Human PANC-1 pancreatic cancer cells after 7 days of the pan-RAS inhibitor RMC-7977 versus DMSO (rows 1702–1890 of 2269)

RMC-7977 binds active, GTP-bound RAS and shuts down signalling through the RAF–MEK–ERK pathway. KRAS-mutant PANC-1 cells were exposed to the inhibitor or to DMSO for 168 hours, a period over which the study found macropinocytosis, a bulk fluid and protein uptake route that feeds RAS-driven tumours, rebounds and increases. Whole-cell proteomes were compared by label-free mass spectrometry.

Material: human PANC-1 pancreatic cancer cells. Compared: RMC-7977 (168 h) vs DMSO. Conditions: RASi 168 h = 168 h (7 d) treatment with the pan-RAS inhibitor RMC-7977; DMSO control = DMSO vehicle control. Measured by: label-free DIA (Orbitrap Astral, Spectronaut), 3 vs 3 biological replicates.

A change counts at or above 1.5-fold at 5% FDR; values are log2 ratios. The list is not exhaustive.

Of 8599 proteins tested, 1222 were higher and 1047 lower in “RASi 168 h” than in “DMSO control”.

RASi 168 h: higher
NMRK1: +0.7, 3/3 agree, q=0.001; ZFAND5: +0.7, 3/3 agree, q=0.0003; STAP2: +0.7, 3/3 agree, q=0.02; TRIM4: +0.7, 3/3 agree, q=0.001; PNPO: +0.7, 3/3 agree, q=0.001; TMEM248: +0.7, 3/3 agree, q=0.003; SEPTIN3: +0.7, 3/3 agree, q=0.02; DDAH1: +0.7, 3/3 agree, q=0.0005; PPIC: +0.7, 3/3 agree, q=0.0004; EHD4: +0.7, 3/3 agree, q=0.0001; SLC25A20: +0.7, 3/3 agree, q=0.009; GATM: +0.7, 3/3 agree, q=0.0002; PIP4P1: +0.7, 3/3 agree, q=0.006; ATL1: +0.7, 3/3 agree, q=0.001; HIP1: +0.7, 3/3 agree, q=0.001; CROT: +0.7, 3/3 agree, q=0.001; CAPG: +0.7, 3/3 agree, q=0.0003; PGLS: +0.7, 3/3 agree, q=0.0007; MYL6B: +0.7, 3/3 agree, q=0.0004; PSEN2: +0.7, 3/3 agree, q=0.006; TPBG: +0.7, 3/3 agree, q=0.0006; CYSTM1: +0.7, 3/3 agree, q=0.01; SH3BP4: +0.7, 3/3 agree, q=0.0004; CHMP1B: +0.7, 3/3 agree, q=0.0004; ARMC9: +0.7, 3/3 agree, q=0.002.
RNASEL: +0.7, 3/3 agree, q=0.04; CAB39L: +0.7, 3/3 agree, q=0.002; ATP6V1E1: +0.7, 3/3 agree, q=0.004; POFUT2: +0.7, 3/3 agree, q=0.003; PPP1R16A: +0.7, 3/3 agree, q=0.03; KDELR1: +0.7, 3/3 agree, q=0.006; TANC2: +0.7, 3/3 agree, q=0.0005; AP1S3: +0.7, 3/3 agree, q=0.0003; ATP5PO: +0.7, 3/3 agree, q=0.01; ACOT8: +0.7, 3/3 agree, q=0.0002; FAM162A: +0.7, 3/3 agree, q=0.0007; IVD: +0.7, 3/3 agree, q=0.0003; UQCC6: +0.7, 3/3 agree, q=0.02; H6PD: +0.7, 3/3 agree, q=0.0007; NAXE: +0.7, 3/3 agree, q=0.0003; TLCD1: +0.7, 3/3 agree, q=0.02; PPCDC: +0.7, 3/3 agree, q=0.003; SYPL1: +0.7, 3/3 agree, q=0.0001; DHRS4: +0.7, 3/3 agree, q=0.01; HADHB: +0.7, 3/3 agree, q=0.0002; ATP1B3: +0.7, 3/3 agree, q=0.002; SCRN2: +0.7, 3/3 agree, q=0.001; WASF1: +0.7, 3/3 agree, q=0.0003; PTER: +0.7, 3/3 agree, q=0.009; LAMTOR1: +0.7, 3/3 agree, q=0.008.
APIP: +0.7, 3/3 agree, q=0.006; HSPA1A/HSPA1B: +0.7, 3/3 agree, q=0.0001; PEF1: +0.7, 3/3 agree, q=0.007; TFDP2: +0.7, 3/3 agree, q=0.04; SEZ6L2: +0.7, 3/3 agree, q=0.0003; GALNT12: +0.7, 3/3 agree, q=0.008; BTBD2: +0.7, 3/3 agree, q=0.006; MAGT1: +0.7, 3/3 agree, q=0.0001; RNF11: +0.7, 3/3 agree, q=0.02; NME3: +0.7, 3/3 agree, q=0.0008; CTSV: +0.7, 3/3 agree, q=0.005; PCTP: +0.7, 3/3 agree, q=0.0006; LHPP: +0.7, 3/3 agree, q=0.0005; DGKQ: +0.7, 3/3 agree, q=0.001; GALC: +0.7, 3/3 agree, q=0.0005; ADAM17: +0.7, 3/3 agree, q=0.0003; AKR1B1: +0.7, 3/3 agree, q=0.0004; JMY: +0.7, 3/3 agree, q=0.03; TSTD1: +0.7, 3/3 agree, q=0.01; ACOT11: +0.7, 3/3 agree, q=0.01; RABGAP1L: +0.7, 3/3 agree, q=0.0001; SLC25A22: +0.7, 3/3 agree, q=0.003; PEAK1: +0.7, 3/3 agree, q=0.0005; SLC7A6: +0.7, 3/3 agree, q=0.008; NLRX1: +0.7, 3/3 agree, q=0.006.
CACNA2D1: +0.7, 3/3 agree, q=0.01; CARS2: +0.7, 3/3 agree, q=0.001; FLOT2: +0.7, 3/3 agree, q=0.006; RSL24D1: +0.7, 3/3 agree, q=0.01; FDXR: +0.7, 3/3 agree, q=0.0002; COX7C: +0.7, 3/3 agree, q=0.05; S100A2: +0.7, 3/3 agree, q=0.006; IFNGR1: +0.7, 3/3 agree, q=0.004; FAM118B: +0.7, 3/3 agree, q=0.0001; SLC25A13: +0.7, 3/3 agree, q=0.005; PRAF2: +0.7, 3/3 agree, q=0.003; RAB5B: +0.7, 3/3 agree, q=7e-05; CAV2: +0.7, 3/3 agree, q=0.0001; PAFAH1B3: +0.7, 3/3 agree, q=0.002; CLCN5: +0.7, 3/3 agree, q=0.002; PTGR2: +0.7, 3/3 agree, q=0.0002; CDR2L: +0.7, 3/3 agree, q=0.003; YIPF6: +0.7, 3/3 agree, q=0.0008; HSDL1: +0.7, 3/3 agree, q=0.006.

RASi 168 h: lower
IPO7: -0.7, 3/3 agree, q=0.0002; WDR62: -0.7, 3/3 agree, q=0.0003; MTCL1: -0.7, 3/3 agree, q=0.0004; FBXL6: -0.7, 3/3 agree, q=0.008; MYSM1: -0.7, 3/3 agree, q=0.05; EXOSC10: -0.7, 3/3 agree, q=9e-05; GGNBP2: -0.7, 3/3 agree, q=0.007; RRP7A: -0.7, 3/3 agree, q=0.0008; RIF1: -0.7, 3/3 agree, q=0.0006; TOX2: -0.7, 3/3 agree, q=0.003.
FASTKD2: -0.7, 3/3 agree, q=0.0003; TGS1: -0.7, 3/3 agree, q=0.0009; ZNF646: -0.7, 3/3 agree, q=0.001; USP40: -0.7, 3/3 agree, q=0.0006; PATZ1: -0.7, 3/3 agree, q=0.05; BYSL: -0.7, 3/3 agree, q=0.0001; KLHL14: -0.7, 3/3 agree, q=0.007; ZNF644: -0.7, 3/3 agree, q=0.003; ZFC3H1: -0.7, 3/3 agree, q=0.001; HAUS3: -0.7, 3/3 agree, q=0.004.
NVL: -0.7, 3/3 agree, q=0.0007; RRP12: -0.7, 3/3 agree, q=0.0003; ZFX: -0.7, 3/3 agree, q=0.003; CCDC12: -0.7, 3/3 agree, q=0.0001; KMT2D: -0.7, 3/3 agree, q=0.0005; DMAP1: -0.7, 3/3 agree, q=0.0002; ZNF770: -0.7, 3/3 agree, q=0.04; MPG: -0.7, 3/3 agree, q=0.0003; SENP1: -0.7, 3/3 agree, q=0.003; MEA1: -0.7, 3/3 agree, q=0.002.
MT1E: -0.7, 3/3 agree, q=0.002; MMACHC: -0.7, 3/3 agree, q=0.005; PRSS23: -0.7, 3/3 agree, q=0.0003; NMD3: -0.7, 3/3 agree, q=0.0001; ASF1B: -0.7, 3/3 agree, q=0.003; PARP16: -0.7, 3/3 agree, q=0.02; BANP: -0.7, 3/3 agree, q=0.002; EFCAB13: -0.7, 3/3 agree, q=0.008; KATNBL1: -0.7, 3/3 agree, q=0.008; USP1: -0.7, 3/3 agree, q=0.004.
HOXB9: -0.7, 3/3 agree, q=0.004; CBLL1: -0.7, 3/3 agree, q=0.0008; NOP9: -0.7, 3/3 agree, q=0.0006; NFIC: -0.7, 3/3 agree, q=0.0001; VIRMA: -0.7, 3/3 agree, q=0.0002; PRDM16: -0.7, 3/3 agree, q=0.0005; PHRF1: -0.7, 3/3 agree, q=0.0002; ZBTB14: -0.7, 3/3 agree, q=0.03; PCBP4: -0.7, 3/3 agree, q=0.02; MGA: -0.7, 3/3 agree, q=0.0009.
PRPF6: -0.7, 3/3 agree, q=0.0001; ASB6: -0.7, 3/3 agree, q=0.01; GZF1: -0.7, 3/3 agree, q=0.02; SHPK: -0.7, 3/3 agree, q=0.002; TAF6: -0.7, 3/3 agree, q=0.0005; SQSTM1: -0.7, 3/3 agree, q=0.0008; MORF4L2: -0.7, 3/3 agree, q=0.0002; TOP2B: -0.7, 3/3 agree, q=0.0002; ITGBL1: -0.7, 3/3 agree, q=0.01; KDM3A: -0.7, 3/3 agree, q=0.001.
SPC24: -0.7, 3/3 agree, q=0.001; AZI2: -0.7, 3/3 agree, q=0.01; CENPX: -0.7, 3/3 agree, q=0.01; FRG1: -0.7, 3/3 agree, q=0.0006; BZW1: -0.6, 3/3 agree, q=0.0003; NSD1: -0.6, 3/3 agree, q=0.001; EED: -0.6, 3/3 agree, q=0.003; PTPN2: -0.6, 3/3 agree, q=0.0006; ANKRD11: -0.6, 3/3 agree, q=0.01; H2AC11/H2AC7/H2AC20/…: -0.6, 3/3 agree, q=0.0003.
ABT1: -0.6, 3/3 agree, q=0.0004; NELFE: -0.6, 3/3 agree, q=0.0002; MSH2: -0.6, 3/3 agree, q=0.0001; IMP3: -0.6, 3/3 agree, q=0.0005; NOC4L: -0.6, 3/3 agree, q=0.0002; TRUB2: -0.6, 3/3 agree, q=0.0002; NOC2L: -0.6, 3/3 agree, q=0.0003; ZDHHC14: -0.6, 3/3 agree, q=0.03; G6PC3: -0.6, 3/3 agree, q=0.006; EZH2: -0.6, 3/3 agree, q=0.001.
POLRMT: -0.6, 3/3 agree, q=0.0003; ERF: -0.6, 3/3 agree, q=0.002; NOL10: -0.6, 3/3 agree, q=0.0002; MICAL2: -0.6, 3/3 agree, q=0.0003; UTP6: -0.6, 3/3 agree, q=0.0002; RPP25L: -0.6, 3/3 agree, q=0.0009; DHX32: -0.6, 3/3 agree, q=0.0003; VEZF1: -0.6, 3/3 agree, q=0.002; RLIM: -0.6, 3/3 agree, q=0.006; PYROXD1: -0.6, 3/3 agree, q=0.007.
ZFYVE28: -0.6, 3/3 agree, q=0.03; EIF2D: -0.6, 3/3 agree, q=0.0006; ATRIP: -0.6, 3/3 agree, q=0.005; PSMC4: -0.6, 3/3 agree, q=0.0004; GPX1: -0.6, 3/3 agree, q=0.007.